## BHMT Betaine--homocysteine S-methyltransferase 1, Felis catus

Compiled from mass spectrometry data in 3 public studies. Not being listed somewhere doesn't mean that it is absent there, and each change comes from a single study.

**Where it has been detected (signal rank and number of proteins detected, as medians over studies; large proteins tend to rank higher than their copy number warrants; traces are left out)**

- brain  no. 110 of 1300 (1 study)
- skeletal muscle  no. 740 of 2100 (1 study)
- renal cortex  no. 860 of 2600 (1 study)
- renal medulla  no. 980 of 2400 (1 study)